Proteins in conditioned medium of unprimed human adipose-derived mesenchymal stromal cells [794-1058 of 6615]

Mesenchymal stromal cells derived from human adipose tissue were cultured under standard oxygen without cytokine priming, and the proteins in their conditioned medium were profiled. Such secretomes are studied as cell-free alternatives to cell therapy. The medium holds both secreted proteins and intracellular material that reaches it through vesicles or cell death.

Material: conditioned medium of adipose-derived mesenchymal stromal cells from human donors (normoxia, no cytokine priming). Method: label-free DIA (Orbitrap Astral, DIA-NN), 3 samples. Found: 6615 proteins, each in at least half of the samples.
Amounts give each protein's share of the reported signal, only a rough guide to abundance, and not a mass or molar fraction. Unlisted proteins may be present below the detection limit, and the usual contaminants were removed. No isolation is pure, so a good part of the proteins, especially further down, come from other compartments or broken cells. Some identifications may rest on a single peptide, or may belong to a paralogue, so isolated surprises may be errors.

| Rank | Gene | Protein | Amount (ppm) | Seen in | Known location |
| --- | --- | --- | --- | --- | --- |
| 794 | YWHAH | 14-3-3 protein eta | 120 | 3/3 |  |
| 795 | SEC31A | Protein transport protein Sec31A | 120 | 3/3 | cytoplasm and cytoplasmic vesicle |
| 796 | CAPN2 | Calpain-2 catalytic subunit | 120 | 3/3 | cytoplasm and cell membrane |
| 797 | EWSR1 | RNA-binding protein EWS | 120 | 3/3 | nucleus and cytoplasm |
| 798 | DBN1 | Drebrin | 120 | 3/3 | cytoplasm and cell projection |
| 799 | PDLIM7 | PDZ and LIM domain protein 7 | 120 | 3/3 | cytoplasm and cytoskeleton |
| 800 | CFI | Complement factor I | 120 | 3/3 | secreted and extracellular space |
| 801 | HSPA6 | Heat shock 70 kDa protein 6 | 120 | 3/3 |  |
| 802 | GSTM2 | Glutathione S-transferase Mu 2 | 120 | 3/3 | cytoplasm |
| 803 | TXNDC12 | Thioredoxin domain-containing protein 12 | 120 | 3/3 | endoplasmic reticulum |
| 804 | RPS19 | Small ribosomal subunit protein eS19 | 120 | 3/3 | cytoplasm and nucleus |
| 805 | CACYBP | Calcyclin-binding protein | 120 | 3/3 | nucleus and cytoplasm |
| 806 | FAH | Fumarylacetoacetase | 120 | 3/3 |  |
| 807 | CREG1 | Protein CREG1 | 120 | 3/3 | secreted |
| 808 | PGM3 | Phosphoacetylglucosamine mutase | 120 | 3/3 |  |
| 809 | VBP1 | Prefoldin subunit 3 | 120 | 3/3 | cytoplasm and nucleus |
| 810 | GMFB | Glia maturation factor beta | 120 | 3/3 |  |
| 811 | ADD3 | Gamma-adducin | 120 | 3/3 | cytoplasm and cytoskeleton |
| 812 | ANKRD30A | Ankyrin repeat domain-containing protein 30A | 120 | 3/3 |  |
| 813 | BPNT1 | 3'(2'),5'-bisphosphate nucleotidase 1 | 120 | 3/3 |  |
| 814 | CLNS1A | Methylosome subunit pICln | 120 | 3/3 | cytoplasm and cytosol |
| 815 | AP3M1 | AP-3 complex subunit mu-1 | 120 | 3/3 | Golgi and cytoplasmic vesicle membrane |
| 816 | ABHD14B | Putative protein-lysine deacylase ABHD14B | 120 | 3/3 | cytoplasm and nucleus |
| 817 | RPS28 | Small ribosomal subunit protein eS28 | 110 | 3/3 | cytoplasm and cytosol |
| 818 | AP2B1 | AP-2 complex subunit beta | 110 | 3/3 | cell membrane and membrane |
| 819 | RAB7A | Ras-related protein Rab-7a | 110 | 3/3 | cytoplasmic vesicle and phagosome membrane |
| 820 | ALDH1B1 | Aldehyde dehydrogenase X, mitochondrial | 110 | 3/3 | mitochondrion |
| 821 | HLA-A | HLA class I histocompatibility antigen, A alpha chain | 110 | 3/3 | cell membrane and endoplasmic reticulum |
| 822 | GLRX3 | Glutaredoxin-3 | 110 | 3/3 | cytoplasm and cytosol |
| 823 | PSMF1 | Proteasome inhibitor PI31 subunit | 110 | 3/3 | cytoplasm and endoplasmic reticulum |
| 824 | ATIC | Bifunctional purine biosynthesis protein ATIC | 110 | 3/3 | cytoplasm and cytosol |
| 825 | F10 | Coagulation factor X | 110 | 3/3 | secreted |
| 826 | CTSA | Lysosomal protective protein | 110 | 3/3 | lysosome |
| 827 | FBL | rRNA 2'-O-methyltransferase fibrillarin | 110 | 3/3 | nucleus and nucleolus |
| 828 | FKBP14 | Peptidyl-prolyl cis-trans isomerase FKBP14 | 110 | 3/3 | endoplasmic reticulum |
| 829 | PPP1R14B | Protein phosphatase 1 regulatory subunit 14B | 110 | 3/3 | cytoplasm |
| 830 | PROS1 | Vitamin K-dependent protein S | 110 | 3/3 | secreted |
| 831 | CSRP1 | Cysteine and glycine-rich protein 1 | 110 | 3/3 | nucleus |
| 832 | FKBP4 | Peptidyl-prolyl cis-trans isomerase FKBP4 | 110 | 3/3 | cytoplasm and cytosol |
| 833 | PDAP1 | 28 kDa heat- and acid-stable phosphoprotein | 110 | 3/3 |  |
| 834 | COX5A | Cytochrome c oxidase subunit 5A, mitochondrial | 110 | 3/3 | mitochondrion |
| 835 | USP14 | Ubiquitin carboxyl-terminal hydrolase 14 | 110 | 3/3 | cytoplasm and cell membrane |
| 836 | PDCD5 | Programmed cell death protein 5 | 110 | 3/3 |  |
| 837 | PRCP | Lysosomal Pro-X carboxypeptidase | 110 | 3/3 | lysosome |
| 838 | RPL10 | Large ribosomal subunit protein uL16 | 110 | 3/3 | cytoplasm |
| 839 | CFH | Complement factor H | 110 | 3/3 | secreted |
| 840 | SNRPD1 | Small nuclear ribonucleoprotein Sm D1 | 110 | 3/3 | cytoplasm and cytosol |
| 841 | GNAI2 | Guanine nucleotide-binding protein G(i) subunit alpha-2 | 110 | 3/3 | cytoplasm and cytoskeleton |
| 842 | RARS1 | Arginine--tRNA ligase, cytoplasmic | 110 | 3/3 | cytoplasm and cytosol |
| 843 | APMAP | Adipocyte plasma membrane-associated protein | 110 | 3/3 | membrane |
| 844 | TPM2 | Tropomyosin beta chain | 110 | 3/3 | cytoplasm and cytoskeleton |
| 845 | SFRP4 | Secreted frizzled-related protein 4 | 110 | 3/3 | secreted |
| 846 | PLBD2 | Putative phospholipase B-like 2 | 110 | 3/3 | lysosome |
| 847 | NCBP1 | Nuclear cap-binding protein subunit 1 | 110 | 3/3 | nucleus and cytoplasm |
| 848 | AHSA1 | Activator of 90 kDa heat shock protein ATPase homolog 1 | 110 | 3/3 | cytoplasm and cytosol |
| 849 | CS | Citrate synthase, mitochondrial | 110 | 3/3 | mitochondrion |
| 850 | CAV1 | Caveolin-1 | 110 | 3/3 | Golgi and cell membrane |
| 851 | MAP1LC3B2/MAP1LC3B | Microtubule-associated protein 1 light chain 3 beta 2 | 110 | 3/3 | cytoplasmic vesicle and autophagosome membrane |
| 852 | CPE | Carboxypeptidase E | 110 | 3/3 | cytoplasmic vesicle and secretory vesicle |
| 853 | SLC1A5 | Neutral amino acid transporter B(0) | 110 | 3/3 | cell membrane and melanosome |
| 854 | VNN1 | Pantetheinase | 110 | 3/3 | cell membrane |
| 855 | PDCD6IP | Programmed cell death 6-interacting protein | 110 | 3/3 | cytoplasm and cytosol |
| 856 | GPNMB | Transmembrane glycoprotein NMB | 110 | 3/3 | cell membrane and melanosome membrane |
| 857 | DNAJC3 | DnaJ homolog subfamily C member 3 | 110 | 3/3 | endoplasmic reticulum |
| 858 | BSG | Basigin | 110 | 3/3 | melanosome and cell membrane |
| 859 | RALB | Ras-related protein Ral-B | 110 | 3/3 | cell membrane and midbody |
| 860 | DEK | Protein DEK | 110 | 3/3 | nucleus |
| 861 | PPP2R1A | Serine/threonine-protein phosphatase 2A 65 kDa regulatory subunit A alpha isoform | 110 | 3/3 | cytoplasm and nucleus |
| 862 | RPL23 | Large ribosomal subunit protein uL14 | 110 | 3/3 | cytoplasm |
| 863 | TGFB1 | Transforming growth factor beta-1 proprotein | 110 | 3/3 | secreted and extracellular space |
| 864 | TSN | Translin | 110 | 3/3 | cytoplasm and nucleus |
| 865 | RPS24 | Small ribosomal subunit protein eS24 | 110 | 3/3 | cytoplasm and nucleus |
| 866 | SURF4 | Surfeit locus protein 4 | 110 | 3/3 | endoplasmic reticulum and Golgi |
| 867 | PTGFRN | Prostaglandin F2 receptor negative regulator | 110 | 3/3 | endoplasmic reticulum and Golgi |
| 868 | PSMD9 | 26S proteasome non-ATPase regulatory subunit 9 | 110 | 3/3 |  |
| 869 | SNRPF | Small nuclear ribonucleoprotein F | 110 | 3/3 | cytoplasm and cytosol |
| 870 | ANGPTL4 | Angiopoietin-related protein 4 | 110 | 3/3 | secreted and extracellular space |
| 871 | PHB2 | Prohibitin-2 | 110 | 3/3 | mitochondrion and cytoplasm |
| 872 | HSPB6 | Heat shock protein beta-6 | 110 | 3/3 | cytoplasm and nucleus |
| 873 | COPB2 | Coatomer subunit beta' | 110 | 3/3 | cytoplasm and cytosol |
| 874 | HNRNPF | Heterogeneous nuclear ribonucleoprotein F | 110 | 3/3 | nucleus and nucleoplasm |
| 875 | TMED9 | Transmembrane emp24 domain-containing protein 9 | 110 | 3/3 | endoplasmic reticulum and Golgi |
| 876 | QPCT | Glutaminyl-peptide cyclotransferase | 100 | 3/3 | secreted |
| 877 | STRAP | Serine-threonine kinase receptor-associated protein | 100 | 3/3 | cytoplasm and nucleus |
| 878 | RTN4 | Reticulon-4 | 100 | 3/3 | endoplasmic reticulum and cell membrane |
| 879 | PSMD7 | 26S proteasome non-ATPase regulatory subunit 7 | 100 | 3/3 |  |
| 880 | NUDC | Nuclear migration protein nudC | 100 | 3/3 | cytoplasm and cytoskeleton |
| 881 | EIF2S3 | Eukaryotic translation initiation factor 2 subunit 3 | 100 | 3/3 | cytoplasm and cytosol |
| 882 | MANF | Mesencephalic astrocyte-derived neurotrophic factor | 100 | 3/3 | secreted and endoplasmic reticulum |
| 883 | SBDS | Ribosome maturation protein SBDS | 100 | 3/3 | cytoplasm and nucleus |
| 884 | IPO7 | Importin-7 | 100 | 3/3 | cytoplasm and nucleus |
| 885 | PDGFD | Platelet-derived growth factor D | 100 | 3/3 | secreted |
| 886 | ASAH1 | Acid ceramidase | 100 | 3/3 | lysosome and secreted |
| 887 | SF3A1 | Splicing factor 3A subunit 1 | 100 | 3/3 | nucleus |
| 888 | P4HA1 | Prolyl 4-hydroxylase subunit alpha-1 | 100 | 3/3 | endoplasmic reticulum |
| 889 | EIF2S1 | Eukaryotic translation initiation factor 2 subunit 1 | 100 | 3/3 | cytoplasm and stress granule |
| 890 | ADAM10 | Disintegrin and metalloproteinase domain-containing protein 10 | 100 | 3/3 | cell membrane and Golgi |
| 891 | PA2G4 | Proliferation-associated protein 2G4 | 100 | 3/3 | cytoplasm and nucleus |
| 892 | ALCAM | CD166 antigen | 100 | 3/3 | cell membrane and cell projection |
| 893 | PTMA | Prothymosin alpha | 100 | 3/3 | nucleus |
| 894 | EIF3F | Eukaryotic translation initiation factor 3 subunit F | 100 | 3/3 | cytoplasm |
| 895 | ST13 | Hsc70-interacting protein | 100 | 3/3 | cytoplasm |
| 896 | MINPP1 | Multiple inositol polyphosphate phosphatase 1 | 100 | 3/3 | endoplasmic reticulum and secreted |
| 897 | CPXM1 | Probable carboxypeptidase X1 | 100 | 3/3 | secreted |
| 898 | EIF3A | Eukaryotic translation initiation factor 3 subunit A | 100 | 3/3 | cytoplasm |
| 899 | GPX3 | Glutathione peroxidase 3 | 100 | 3/3 | secreted |
| 900 | MXRA8 | Matrix remodeling-associated protein 8 | 100 | 3/3 | cell membrane and cell junction |
| 901 | HADHA | Trifunctional enzyme subunit alpha, mitochondrial | 100 | 3/3 | mitochondrion |
| 902 | VEGFA | Vascular endothelial growth factor A, long form | 100 | 3/3 | cytoplasm and nucleus |
| 903 | EXT2 | Exostosin-2 | 100 | 3/3 | Golgi and endoplasmic reticulum |
| 904 | KLKB1 | Plasma kallikrein | 100 | 3/3 | secreted |
| 905 | FASN | Fatty acid synthase | 100 | 3/3 | cytoplasm and melanosome |
| 906 | UGGT1 | UDP-glucose:glycoprotein glucosyltransferase 1 | 100 | 3/3 | endoplasmic reticulum |
| 907 | PSMC2 | 26S proteasome regulatory subunit 7 | 100 | 3/3 | cytoplasm |
| 908 | UAP1 | UDP-N-acetylhexosamine pyrophosphorylase | 100 | 3/3 | cytoplasm and cytosol |
| 909 | RANBP1 | Ran-specific GTPase-activating protein | 100 | 3/3 |  |
| 910 | NARS1 | Asparagine--tRNA ligase, cytoplasmic | 100 | 3/3 | cytoplasm |
| 911 | LASP1 | LIM and SH3 domain protein 1 | 100 | 3/3 | cytoplasm and cell cortex |
| 912 | GALNT2 | Polypeptide N-acetylgalactosaminyltransferase 2 | 99 | 3/3 | Golgi and secreted |
| 913 | CYB5R3 | NADH-cytochrome b5 reductase 3 | 99 | 3/3 | endoplasmic reticulum and mitochondrion |
| 914 | CRK | Adapter molecule crk | 99 | 3/3 | cytoplasm and cell membrane |
| 915 | EPS15L1 | Epidermal growth factor receptor substrate 15-like 1 | 99 | 3/3 | cell membrane and nucleus |
| 916 | AHCY | Adenosylhomocysteinase | 99 | 3/3 | cytoplasm and melanosome |
| 917 | RAB14 | Ras-related protein Rab-14 | 99 | 3/3 | recycling endosome and early endosome membrane |
| 918 | ETF1 | Eukaryotic peptide chain release factor subunit 1 | 99 | 3/3 | cytoplasm |
| 919 | SOD3 | Extracellular superoxide dismutase [Cu-Zn] | 98 | 3/3 | secreted and extracellular space |
| 920 | XPNPEP1 | Xaa-Pro aminopeptidase 1 | 98 | 3/3 | cytoplasm and cytosol |
| 921 | RPL19 | Large ribosomal subunit protein eL19 | 98 | 3/3 | cytoplasm |
| 922 | TPP2 | Tripeptidyl-peptidase 2 | 98 | 3/3 | cytoplasm and nucleus |
| 923 | PDGFRL | Platelet-derived growth factor receptor-like protein | 98 | 2/3 | secreted |
| 924 | HNRNPDL | Heterogeneous nuclear ribonucleoprotein D-like | 97 | 3/3 | nucleus and cytoplasm |
| 925 | RRAGC | Ras-related GTP-binding protein C | 97 | 3/3 | cytoplasm and nucleus |
| 926 | RPL31 | Large ribosomal subunit protein eL31 | 97 | 3/3 | cytoplasm |
| 927 | ITGBL1 | Integrin beta-like protein 1 | 97 | 3/3 | secreted |
| 928 | EIF4E | Eukaryotic translation initiation factor 4E | 97 | 3/3 | cytoplasm and p-body |
| 929 | CES1 | Liver carboxylesterase 1 | 97 | 3/3 | endoplasmic reticulum and cytoplasm |
| 930 | RAC1 | Ras-related C3 botulinum toxin substrate 1 | 96 | 3/3 | cell membrane and melanosome |
| 931 | SHMT2 | Serine hydroxymethyltransferase, mitochondrial | 96 | 3/3 | mitochondrion and cytoplasm |
| 932 | EIF3C | Eukaryotic translation initiation factor 3 subunit C | 96 | 3/3 | cytoplasm |
| 933 | SNED1 | Sushi, nidogen and EGF-like domain-containing protein 1 | 95 | 3/3 | secreted and extracellular space |
| 934 | SH3KBP1 | SH3 domain-containing kinase-binding protein 1 | 94 | 3/3 | cytoplasm and cytoskeleton |
| 935 | GLUD1 | Glutamate dehydrogenase 1, mitochondrial | 94 | 3/3 | mitochondrion and endoplasmic reticulum |
| 936 | THBS3 | Thrombospondin-3 | 94 | 3/3 |  |
| 937 | PRKAR1A | cAMP-dependent protein kinase type I-alpha regulatory subunit | 94 | 3/3 | cell membrane |
| 938 | FDPS | Farnesyl pyrophosphate synthase | 94 | 3/3 | cytoplasm |
| 939 | ELAVL1 | ELAV-like protein 1 | 94 | 3/3 | cytoplasm and nucleus |
| 940 | NASP | Nuclear autoantigenic sperm protein | 94 | 3/3 | cytoplasm and nucleus |
| 941 | KITLG | Kit ligand | 93 | 3/3 | cell membrane and cytoplasm |
| 942 | TIFAB | TRAF-interacting protein with FHA domain-containing protein B | 93 | 3/3 |  |
| 943 | EMILIN2 | EMILIN-2 | 93 | 3/3 | secreted and extracellular space |
| 944 | SUMO1 | Small ubiquitin-related modifier 1 | 93 | 3/3 | nucleus and cytoplasm |
| 945 | SRSF6 | Serine/arginine-rich splicing factor 6 | 93 | 3/3 | nucleus |
| 946 | CFL2 | Cofilin-2 | 93 | 3/3 | nucleus and cytoplasm |
| 947 | MTAP | S-methyl-5'-thioadenosine phosphorylase | 92 | 3/3 | cytoplasm and nucleus |
| 948 | EIF3B | Eukaryotic translation initiation factor 3 subunit B | 92 | 3/3 | cytoplasm and stress granule |
| 949 | APRT | Adenine phosphoribosyltransferase | 92 | 3/3 | cytoplasm |
| 950 | POLD1 | DNA polymerase delta catalytic subunit | 92 | 3/3 | nucleus |
| 951 | B4GAT1 | Beta-1,4-glucuronyltransferase 1 | 92 | 3/3 | Golgi |
| 952 | PSMB4 | Proteasome subunit beta type-4 | 92 | 3/3 | cytoplasm and nucleus |
| 953 | HYOU1 | Hypoxia up-regulated protein 1 | 92 | 3/3 | endoplasmic reticulum |
| 954 | SERBP1 | SERPINE1 mRNA-binding protein 1 | 92 | 3/3 | cytoplasm and nucleus |
| 955 | ATP5MF | ATP synthase F(0) complex subunit f, mitochondrial | 92 | 3/3 | mitochondrion |
| 956 | LBP | Lipopolysaccharide-binding protein | 92 | 3/3 | secreted and cytoplasmic granule membrane |
| 957 | CAPRIN1 | Caprin-1 | 92 | 3/3 | cytoplasm and cytoplasmic ribonucleoprotein granule |
| 958 | SVEP1 | Sushi, von Willebrand factor type A, EGF and pentraxin domain-containing protein 1 | 92 | 3/3 | secreted and nucleus |
| 959 | SLC22A4 | Solute carrier family 22 member 4 | 92 | 3/3 | apical cell membrane and basal cell membrane |
| 960 | BTF3 | Transcription factor BTF3 | 91 | 3/3 | cytoplasm and nucleus |
| 961 | TIMP3 | Metalloproteinase inhibitor 3 | 91 | 3/3 | secreted and extracellular space |
| 962 | IKBIP | Inhibitor of nuclear factor kappa-B kinase-interacting protein | 91 | 3/3 | endoplasmic reticulum |
| 963 | CNDP2 | Cytosolic non-specific dipeptidase | 91 | 3/3 | cytoplasm |
| 964 | VARS1 | Valine--tRNA ligase | 91 | 3/3 |  |
| 965 | NENF | Neudesin | 91 | 3/3 | secreted and extracellular space |
| 966 | PSME3 | Proteasome activator complex subunit 3 | 90 | 3/3 | nucleus and cytoplasm |
| 967 | FSTL3 | Follistatin-related protein 3 | 90 | 3/3 | secreted and nucleus |
| 968 | RBX1 | E3 ubiquitin-protein ligase RBX1 | 90 | 3/3 | cytoplasm and nucleus |
| 969 | PDGFRB | Platelet-derived growth factor receptor beta | 90 | 3/3 | cell membrane and cytoplasmic vesicle |
| 970 | HNRNPH1 | Heterogeneous nuclear ribonucleoprotein H | 90 | 3/3 | nucleus and nucleoplasm |
| 971 | DHX15 | ATP-dependent RNA helicase DHX15 | 89 | 3/3 | nucleus and nucleolus |
| 972 | ATP5F1D | ATP synthase F(1) complex subunit delta, mitochondrial | 89 | 3/3 | mitochondrion |
| 973 | COPZ2 | Coatomer subunit zeta-2 | 89 | 3/3 | cytoplasm and endoplasmic reticulum |
| 974 | LSM8 | U6 snRNA-associated Sm-like protein LSm8 | 89 | 3/3 | nucleus |
| 975 | CNN3 | Calponin-3 | 89 | 3/3 |  |
| 976 | RPS27 | Small ribosomal subunit protein eS27 | 89 | 3/3 | cytoplasm and nucleus |
| 977 | AP2M1 | AP-2 complex subunit mu | 89 | 3/3 | cell membrane and membrane |
| 978 | PSMC1 | 26S proteasome regulatory subunit 4 | 89 | 3/3 | cytoplasm and nucleus |
| 979 | ARF5 | ADP-ribosylation factor 5 | 89 | 3/3 | Golgi and cytoplasm |
| 980 | RPS14 | Small ribosomal subunit protein uS11 | 88 | 3/3 | cytoplasm and nucleus |
| 981 | GPHN | Gephyrin | 88 | 3/3 | postsynaptic cell membrane and cell membrane |
| 982 | FKBP3 | Peptidyl-prolyl cis-trans isomerase FKBP3 | 88 | 3/3 | nucleus |
| 983 | SLC25A5 | ADP/ATP translocase 2 | 88 | 3/3 | mitochondrion and membrane |
| 984 | LZTFL1 | Leucine zipper transcription factor-like protein 1 | 87 | 3/3 | cytoplasm |
| 985 | AP2S1 | AP-2 complex subunit sigma | 87 | 3/3 | cell membrane and membrane |
| 986 | TMED10 | Transmembrane emp24 domain-containing protein 10 | 87 | 3/3 | endoplasmic reticulum and Golgi |
| 987 | SFXN1 | Sideroflexin-1 | 87 | 3/3 | mitochondrion |
| 988 | VPS29 | Vacuolar protein sorting-associated protein 29 | 87 | 3/3 | cytoplasm and membrane |
| 989 | HSPA1A/HSPA1B | Heat shock 70 kDa protein 1A | 87 | 3/3 | cytoplasm and nucleus |
| 990 | CSF3 | Granulocyte colony-stimulating factor | 87 | 3/3 | secreted |
| 991 | SARNP | SAP domain-containing ribonucleoprotein | 87 | 3/3 | nucleus |
| 992 | PPP2CB | Serine/threonine-protein phosphatase 2A catalytic subunit beta isoform | 87 | 3/3 | cytoplasm and nucleus |
| 993 | LAP3 | Cytosol aminopeptidase | 86 | 3/3 | cytoplasm |
| 994 | TFRC | Transferrin receptor protein 1 | 86 | 3/3 | cell membrane and melanosome |
| 995 | CAPG | Macrophage-capping protein | 86 | 3/3 | nucleus and cytoplasm |
| 996 | GAS6 | Growth arrest-specific protein 6 | 86 | 3/3 | secreted |
| 997 | LAMA5 | Laminin subunit alpha-5 | 86 | 3/3 | secreted and extracellular space |
| 998 | DDX1 | ATP-dependent RNA helicase DDX1 | 86 | 3/3 | nucleus and cytoplasm |
| 999 | PSMD12 | 26S proteasome non-ATPase regulatory subunit 12 | 86 | 3/3 |  |
| 1000 | FUBP1 | Far upstream element-binding protein 1 | 86 | 3/3 | nucleus |
| 1001 | ARL3 | ADP-ribosylation factor-like protein 3 | 86 | 3/3 | Golgi and cytoplasm |
| 1002 | HADHB | Trifunctional enzyme subunit beta, mitochondrial | 86 | 3/3 | mitochondrion and endoplasmic reticulum |
| 1003 | CAVIN3 | Caveolae-associated protein 3 | 86 | 3/3 | cytoplasm and membrane |
| 1004 | CD9 | CD9 antigen | 85 | 3/3 | cell membrane and membrane |
| 1005 | EIF4EBP1 | Eukaryotic translation initiation factor 4E-binding protein 1 | 85 | 3/3 | cytoplasm and nucleus |
| 1006 | SRM | Spermidine synthase | 85 | 3/3 |  |
| 1007 | CPPED1 | Serine/threonine-protein phosphatase CPPED1 | 85 | 3/3 | cytoplasm |
| 1008 | SNX12 | Sorting nexin-12 | 85 | 3/3 | membrane |
| 1009 | PRMT1 | Protein arginine N-methyltransferase 1 | 85 | 3/3 | nucleus and nucleoplasm |
| 1010 | EDIL3 | EGF-like repeat and discoidin I-like domain-containing protein 3 | 85 | 3/3 | secreted |
| 1011 | MGST1 | Microsomal glutathione S-transferase 1 | 84 | 3/3 | endoplasmic reticulum and mitochondrion |
| 1012 | ACTR1A | Alpha-centractin | 84 | 3/3 | cytoplasm and cytoskeleton |
| 1013 | GNG12 | Guanine nucleotide-binding protein G(I)/G(S)/G(O) subunit gamma-12 | 84 | 3/3 | cell membrane |
| 1014 | RBM8A | RNA-binding protein 8A | 84 | 3/3 | nucleus and cytoplasm |
| 1015 | FAM3C | Protein FAM3C | 84 | 3/3 | secreted and cytoplasmic vesicle |
| 1016 | HEBP2 | Heme-binding protein 2 | 84 | 3/3 | cytoplasm and mitochondrion |
| 1017 | NAXE | NAD(P)H-hydrate epimerase | 84 | 3/3 | mitochondrion and secreted |
| 1018 | DHX9 | ATP-dependent RNA helicase A | 83 | 3/3 | nucleus and nucleoplasm |
| 1019 | CAPZA2 | F-actin-capping protein subunit alpha-2 | 83 | 3/3 |  |
| 1020 | FERMT2 | Fermitin family homolog 2 | 83 | 3/3 | cytoplasm and cell cortex |
| 1021 | PPM1G | Protein phosphatase 1G | 83 | 3/3 | cytoplasm and membrane |
| 1022 | DCTN2 | Dynactin subunit 2 | 83 | 3/3 | cytoplasm and cytoskeleton |
| 1023 | LOXL1 | Lysyl oxidase homolog 1 | 83 | 3/3 | secreted and extracellular space |
| 1024 | CWF19L1 | CWF19-like protein 1 | 83 | 3/3 |  |
| 1025 | TRIM28 | Transcription intermediary factor 1-beta | 83 | 3/3 | nucleus |
| 1026 | ESD | S-formylglutathione hydrolase | 83 | 3/3 | cytoplasm and cytoplasmic vesicle |
| 1027 | TARS1 | Threonine--tRNA ligase 1, cytoplasmic | 83 | 3/3 | cytoplasm |
| 1028 | IARS2 | Isoleucine--tRNA ligase, mitochondrial | 82 | 3/3 | mitochondrion |
| 1029 | NECTIN2 | Nectin-2 | 82 | 3/3 | cell membrane |
| 1030 | NFKB1 | Nuclear factor NF-kappa-B p105 subunit | 82 | 3/3 | cytoplasm and nucleus |
| 1031 | TGFBR3 | Transforming growth factor beta receptor type 3 | 82 | 3/3 | cell membrane and secreted |
| 1032 | DYNLL2 | Dynein light chain 2, cytoplasmic | 82 | 3/3 | cytoplasm and cytoskeleton |
| 1033 | DNASE2 | Deoxyribonuclease-2-alpha | 82 | 3/3 | lysosome |
| 1034 | NAP1L4 | Nucleosome assembly protein 1-like 4 | 82 | 3/3 | nucleus and cytoplasm |
| 1035 | MAGOHB | Protein mago nashi homolog 2 | 82 | 3/3 | nucleus |
| 1036 | GNB4 | Guanine nucleotide-binding protein subunit beta-4 | 82 | 3/3 |  |
| 1037 | USP5 | Ubiquitin carboxyl-terminal hydrolase 5 | 82 | 3/3 | cytoplasm and stress granule |
| 1038 | HINT2 | Adenosine 5'-monophosphoramidase HINT2 | 82 | 3/3 | mitochondrion |
| 1039 | HGFAC | Hepatocyte growth factor activator serine protease | 82 | 3/3 | secreted |
| 1040 | ATP1B3 | Sodium/potassium-transporting ATPase subunit beta-3 | 82 | 3/3 | apical cell membrane and basolateral cell membrane |
| 1041 | WASHC5 | WASH complex subunit 5 | 82 | 3/3 | cytoplasm and cytosol |
| 1042 | LAMP2 | Lysosome-associated membrane glycoprotein 2 | 82 | 3/3 | lysosome and endosome membrane |
| 1043 | GNB2 | Guanine nucleotide-binding protein G(I)/G(S)/G(T) subunit beta-2 | 82 | 3/3 | cytoplasm and perinuclear region |
| 1044 | SMPD1 | Sphingomyelin phosphodiesterase | 81 | 3/3 | lysosome and lipid droplet |
| 1045 | PLAU | Urokinase-type plasminogen activator | 81 | 3/3 | secreted |
| 1046 | SELENBP1 | Methanethiol oxidase | 81 | 3/3 | nucleus and cytoplasm |
| 1047 | PENK | Proenkephalin-A | 81 | 3/3 | cytoplasmic vesicle and secretory vesicle |
| 1048 | PRKACA | cAMP-dependent protein kinase catalytic subunit alpha | 81 | 3/3 | cytoplasm and cell membrane |
| 1049 | DDX6 | Probable ATP-dependent RNA helicase DDX6 | 81 | 3/3 | cytoplasm and p-body |
| 1050 | SAR1A | Small COPII coat GTPase SAR1A | 81 | 3/3 | endoplasmic reticulum and Golgi |
| 1051 | RNPEP | Aminopeptidase B | 81 | 3/3 | secreted |
| 1052 | TNPO1 | Transportin-1 | 81 | 3/3 | cytoplasm and nucleus |
| 1053 | SNX3 | Sorting nexin-3 | 81 | 3/3 | early endosome and cytoplasmic vesicle |
| 1054 | AIFM1 | Apoptosis-inducing factor 1, mitochondrial | 81 | 3/3 | mitochondrion and cytoplasm |
| 1055 | COPS3 | COP9 signalosome complex subunit 3 | 80 | 3/3 | cytoplasm and nucleus |
| 1056 | SRSF7 | Serine/arginine-rich splicing factor 7 | 80 | 3/3 | nucleus and cytoplasm |
| 1057 | PSMD8 | 26S proteasome non-ATPase regulatory subunit 8 | 80 | 3/3 |  |
| 1058 | ALDH1L2 | Mitochondrial 10-formyltetrahydrofolate dehydrogenase | 80 | 3/3 | mitochondrion |